== CRYAB – Crystallin alpha B in Chlorocebus sabaeus ==

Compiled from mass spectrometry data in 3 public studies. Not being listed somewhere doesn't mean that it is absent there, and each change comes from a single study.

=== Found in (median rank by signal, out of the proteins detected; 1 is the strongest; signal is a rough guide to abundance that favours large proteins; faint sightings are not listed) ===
COS-7 cells — no. 1300 of 7900 (1 study)
Vero E6 cells (Chlorocebus sabaeus with Severe acute respiratory syndrome coronavirus 2) — no. 1400 of 5300 (2 studies, 490 to 2400)
Vero E6 cells — no. 2300 of 6100 (1 study)